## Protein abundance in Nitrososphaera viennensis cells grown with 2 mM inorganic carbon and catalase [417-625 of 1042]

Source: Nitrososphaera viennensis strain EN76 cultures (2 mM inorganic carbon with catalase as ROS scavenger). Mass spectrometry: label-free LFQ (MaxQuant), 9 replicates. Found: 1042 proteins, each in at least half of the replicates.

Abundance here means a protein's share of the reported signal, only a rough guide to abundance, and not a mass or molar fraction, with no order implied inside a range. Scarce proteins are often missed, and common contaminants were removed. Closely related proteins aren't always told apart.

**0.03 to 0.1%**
Succinate-semialdehyde dehydrogenase (gabD); Methionine adenosyltransferase (metK); Putative methylthioribose-1-phosphate isomerase (mtnA); NADH-quinone oxidoreductase subunit D (nuoD); Putative membrane associated signal transduction histidine kinase, with phosphoacceptor and ATP binding domain (NVIE_001040); Muconolactone isomerase domain-containing protein (NVIE_002010); Putative transcriptional regulator, TetR family (Modular protein) (NVIE_002180); Uncharacterized protein (NVIE_004740); Putative fumarylacetoacetate hydrolase (NVIE_008040); Putative Ferritin superfamily protein (NVIE_011780); DUF87 domain-containing protein (NVIE_016830); Putative signal peptidase I (NVIE_017480); Putative transcriptional regulator (NVIE_018310); Uncharacterized protein (NVIE_021420).
Proteasome assembly chaperone family protein (NVIE_025190); Ribonuclease H (rnhA).

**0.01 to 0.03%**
Probable translation initiation factor IF-2 (aIF-2); Ammonia monooxygenase, subunit C (amoC6); Multicopper oxidase type 3 (aniA); 3-dehydroquinate synthase (aroB); 3-dehydroquinate dehydratase (aroD); 2-amino-3,7-dideoxy-D-threo-hept-6-ulosonate synthase (aroGFH); Putative arsenical pump-driving ATPase ArsA (arsA); Aspartate--tRNA(Asp/Asn) ligase (aspS2); Putative CRISPR-associated protein Cas5d (cas5-1); Cobalt-precorrin-6Y C(5,15)-methyltransferase (cbiE); Precorrin-3B methylase (cbiHC); Putative archaeal cell division protein CdvA with coiled-coil domain (cdvA); AAA-type ATPase domain-containing putative archaeal cell division protein Vps4 (CdvC) (cdvC); Ferritin, Dps family protein (dps4); Deoxyhypusine synthase (dys2); Translation initiation factor 1A (eIF-1a2); Translation initiation factor 2, subunit gamma (eif2g); Enolase (eno); Putative fumarate hydratase (fumC).
Putative 2-hydroxy-3-oxopropionate reductase (garR); Glutamyl-tRNA(Gln) amidotransferase subunit D (gatD); Glutamyl-tRNA(Gln) amidotransferase subunit E (gatE); Beta-lactamase-like protein (gloB); Glutamate--tRNA ligase (gltX); Glycine--tRNA ligase (glyS); GMP synthase [glutamine-hydrolyzing] (guaA); Glyoxylate reductase (gyaR); Putative hydroxymethylglutaryl-CoA synthase (hcs); Delta-aminolevulinic acid dehydratase (hemB21); 1-(5-phosphoribosyl)-5-[(5-phosphoribosylamino)methylideneamino] imidazole-4-carboxamide isomerase (hisA); Imidazoleglycerol-phosphate dehydratase (hisB); Putative isocitrate/isopropylmalate dehydrogenase (icd); Branched-chain-amino-acid aminotransferase (ilvE2); Myo-inositol-1-phosphate synthase (ino); 2-isopropylmalate synthase (leuA); 3-isopropylmalate dehydratase large subunit (leuC2); Putative aldolase LsrF (lsrF); Lysine--tRNA ligase (lysS).
Methionine aminopeptidase (map); Peptide methionine sulfoxide reductase MsrA (msrA); Methylmalonyl-CoA mutase, large subunit (mut); Mevalonate kinase (mvk); NAD kinase (nadK); Probable L-aspartate dehydrogenase (nadX); NADH-quinone oxidoreductase subunit B (nuoB); NADH-quinone oxidoreductase subunit I (nuoI); Putative deoxyribonuclease/rho motif-related TRAM-domain containing protein (NVIE_000460); Putative translation elongation factor EF Tu-like protein (NVIE_000500); Uncharacterized protein (NVIE_000520); CARDB domain-containing protein (NVIE_000570); 4-vinyl reductase 4VR domain-containing protein (NVIE_000950); Putative transcriptional regulator (NVIE_001130); Uncharacterized protein (NVIE_001180); Uncharacterized protein (NVIE_001800); Uncharacterized protein (NVIE_001920); Putative alpha/beta hydrolase fold protein (NVIE_002500); Pentapeptide repeat protein (NVIE_002630).
Uncharacterized protein (NVIE_002800); Uncharacterized protein (NVIE_003190); Uncharacterized protein (NVIE_003240); Putative Zn-ribbon RNA-binding protein (NVIE_003370); Deoxyribonuclease/rho motif-related TRAM domain containing protein (NVIE_003620); CBS domain-containing protein (NVIE_003940); Uncharacterized protein (NVIE_004210); dUTPase superfamily protein (NVIE_004260); Putative thioesterase superfamily protein (NVIE_004440); Uncharacterized protein (NVIE_004540); Putative histidine triad protein (NVIE_004710); SNF7-domain-containing protein (NVIE_004810); PUA domain containing protein (NVIE_005300); Putative polyketide cyclase/dehydrase (NVIE_005690); Aldo/keto reductase (NVIE_005970); Nitroreductase-like protein (NVIE_006360); HTH arsR-type domain-containing protein (NVIE_006840); SMC-Scp complex subunit ScpB (NVIE_006990); Putative Alpha/beta hydrolase fold (NVIE_007160).
Putative cutA1 divalent ion tolerance protein (NVIE_007580); Transcriptional regulator, AsnC family (NVIE_007690); Uncharacterized protein (NVIE_007710); Putative NUDIX hydrolase (NVIE_007940); Uncharacterized protein (NVIE_008080); TPR repeat protein (NVIE_008090); GTPase (NVIE_008320); Putative agmatinase (NVIE_008350); Uncharacterized protein (NVIE_009100); Putative endoribonuclease L-PSP (NVIE_010480); Uncharacterized protein (NVIE_011000); Putative transcriptional regulator (NVIE_011100); Uncharacterized protein (NVIE_011170); Putative TldD/pmbA family protein (NVIE_011710); Putative cytochrome c biogenesis protein, transmembrane region (NVIE_011760); Alkyl hydroperoxide reductase (NVIE_011770); Uncharacterized protein (NVIE_012010); Putative methionine--tRNA ligase (NVIE_012330); Uncharacterized protein (NVIE_012360).
Uncharacterized protein (NVIE_012500); TFIIB-type domain-containing protein (NVIE_012790); Uncharacterized protein (NVIE_012860); SnoaL-like domain-containing protein (NVIE_013000); UbiD family decarboxylase (NVIE_013060); Nicotinamide-nucleotide adenylyltransferase (NVIE_013200); GINS subunit domain-containing protein (NVIE_013410); Uncharacterized protein (NVIE_013810); LOR/SDH bifunctional protein (NVIE_014030); Uncharacterized protein (NVIE_014240); Putative chaperonin Hsp60/Cpn60/TCP-1 (NVIE_014730); Putative nickel-responsive regulator (NVIE_014970); Uncharacterized protein (NVIE_015410); Uncharacterized protein (NVIE_016080); Uncharacterized protein (NVIE_016780); Putative NUDIX hydrolase (NVIE_017110); Uncharacterized protein (NVIE_017410); Secondary thiamine-phosphate synthase enzyme (NVIE_017490); TPM domain-containing protein (NVIE_017510).
Uncharacterized protein (NVIE_017570); ABC transporter-related RNase L inhibitor (NVIE_017610); tRNA (cytidine(56)-2-O)-methyltransferase (NVIE_018330); Putative CMP/dCMP deaminase zinc-binding (NVIE_018420); Gins51 C-terminal domain-containing protein (NVIE_018540); SNF7-domain-containing protein (NVIE_018700); Uncharacterized protein (NVIE_018750); Uncharacterized protein (NVIE_018820); Putative NAD-dependent alcohol dehydrogenase (NVIE_018980); Uncharacterized protein (NVIE_019030); HTH arsR-type domain-containing protein (NVIE_019100); Multicopper oxidase type 3 (NVIE_019250); Uncharacterized protein (NVIE_019630); SHOCT domain-containing protein (NVIE_020360); Putative helix-turn-helix domain-containing protein (NVIE_020390); Putative Zinc uptake transporter, substrate-binding protein (NVIE_021010); Putative transcriptional regulatory protein arsR family (NVIE_021590); Uncharacterized protein (NVIE_022130); Rieske (2Fe-2S) domain-containing protein (NVIE_022410).
DEAD-box ATP-dependent RNA helicase (NVIE_022610); Phasin domain-containing protein (NVIE_023140); Uncharacterized protein (NVIE_023340); PfkB family carbohydrate kinase (NVIE_024230); Zinc-ribbon domain-containing protein (NVIE_024670); ABC efflux transporter, ATP-binding protein, Drug Exporter-1 (DrugE1) Family (NVIE_025090); Putative dephospho-CoA kinase, CoaE (NVIE_025120); SnoaL-like domain-containing protein (NVIE_025250); Putative DNA/RNA-binding protein Alba (NVIE_025970); Uncharacterized protein (NVIE_026320); Putative signal transduction response regulator, receiver domain (NVIE_026340); Transcriptional regulator, AsnC family (Modular protein) (NVIE_027120); UDP-glucose/GDP-mannose family dehydrogenase (NVIE_027330); Aminotransferase (NVIE_027470); ABC uptake transporter, substrate-binding protein (NVIE_028050); Uncharacterized protein (NVIE_028080); Putative Naphthalene 1,2-dioxygenase system ferredoxin subunit (NVIE_028160); Radical SAM domain protein (NVIE_028400); HNH endonuclease 5 domain-containing protein (NVIE_028910).
Uncharacterized protein (NVIE_028990); Uncharacterized protein (NVIE_029400); Putative transcriptional regulator, AsnC family (NVIE_029650); Uncharacterized protein (NVIE_029950); Putative rieske (2Fe-2S) domain protein (NVIE_030140); Putative phosphate transport regulator (NVIE_0472); Putative activator of Hsp90 ATPase 1 family protein (NVIE_2950); Pyridoxal 5-phosphate synthase subunit PdxS (pdxS); Protein pelota homolog (pelA); Peptide chain release factor subunit 1 (prf); Ribose-phosphate pyrophosphokinase (prs); Proteasome subunit beta (psmB3); Adenylosuccinate lyase (purB); N5-carboxyaminoimidazole ribonucleotide mutase (purE1); Phosphoribosylformylglycinamidine cyclo-ligase (purM); Aspartate carbamoyltransferase regulatory chain (pyrI); Replication factor C small subunit (rfcS); 2, 5-diamino-6-hydroxy-4-(5-phosphoribosylamino)pyrimidine 1-reductase, archaeal (ribD); Putative FAD synthase (ribL).
50S ribosomal protein L30e (rpl30e); 50S ribosomal protein L31e (rpl31e); 50S ribosomal protein L37ae (rpl37ae); Putative DNA-directed RNA polymerase subunit M (rpoM); 30S ribosomal protein S14 type Z (rps14p); 30S ribosomal protein S25e (rps25e); 30S ribosomal protein S27e (rps27e); Serine--tRNA ligase (serS); Putative ferredoxin-dependent sulfite reductase (sir); Signal recognition particle 19 kDa protein (srp19); Signal recognition particle 54 kDa protein (srp54); Transcription initiation factor IIB (tfb1); Aspartokinase (thrA); Threonine synthase (thrC1); Ribulose-phosphate 3-epimerase protein with N-terminal transketolase domain (tktA); Topoisomerase IIB, subunitA (top6A); Probable tRNA pseudouridine synthase B (truB); Thioredoxin reductase (trxB); Putative 3-octaprenyl-4-hydroxybenzoate carboxy-lyase (ubiD).
Urease subunit gamma (ureA1); Urease accessory protein UreG (ureG); NAD(P)-dependent malic enzyme (ytsJ).